== TIF3K1 Eukaryotic translation initiation factor 3 subunit K, Arabidopsis thaliana ==

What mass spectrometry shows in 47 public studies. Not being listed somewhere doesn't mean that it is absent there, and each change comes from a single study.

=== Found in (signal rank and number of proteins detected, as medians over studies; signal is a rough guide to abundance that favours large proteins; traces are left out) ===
- embryo: no. 440 of 1900 (1 study)
- cell suspension culture: no. 860 of 4800 (1 study)
- whole plant: no. 1200 of 4600 (5 studies, 1100 to 2000)
- cultured cells: no. 1100 of 3500 (3 studies, 520 to 1200)
- seedling: no. 1300 of 4500 (14 studies, middle half 1200 to 1500)
- root: no. 1500 of 4800 (7 studies, 540 to 3700)
- dry seed: no. 1200 of 2800 (1 study)
- seed: no. 980 of 1400 (3 studies, 650 to 1600)
- leaf: no. 1600 of 3100 (5 studies, 970 to 2000)
- leaf epidermis (Arabidopsis thaliana with Fusarium graminearum): no. 1800 of 3600 (1 study)
- shoot: no. 2000 of 4100 (4 studies, 950 to 2500)
- leaf epidermis: no. 2000 of 3700 (1 study)
- rosette: no. 2300 of 4600 (2 studies, 1800 to 2800)

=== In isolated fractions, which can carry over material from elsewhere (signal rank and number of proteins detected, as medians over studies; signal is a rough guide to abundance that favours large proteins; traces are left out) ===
- cell suspension culture, soluble fraction: no. 440 of 6000 (1 study)
- seed, polysomes: no. 720 of 5300 (1 study)
- inflorescence, nuclei-enriched extract: no. 940 of 3200 (1 study)
- seed, monosomes: no. 1500 of 6300 (1 study)

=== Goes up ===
- var1-1 mutant vs wild type, under cold stress at 12 °C — whole Arabidopsis thaliana plants — 2x (n=3)

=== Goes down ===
- heterozygous uS10c deletion vs wild type — 3-day-old Arabidopsis thaliana seedlings — 1.9x (n=3)
- carbon starvation vs control with carbon — Arabidopsis thaliana Col-0 plants — 1.6x (n=4)
- carbon starvation vs control with carbon, in atg7 knockout — Arabidopsis thaliana plants — 1.5x (n=4)
- carbon starvation vs control with carbon, in atg8 nine-gene mutant — Arabidopsis thaliana plants — 2.2x (n=4)

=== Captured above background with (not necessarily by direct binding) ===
- GFP-FREE1 pull-down vs GFP alone — anti-GFP pull-downs from Arabidopsis thaliana seedlings — quantified only in GFP-FREE1 (n=3)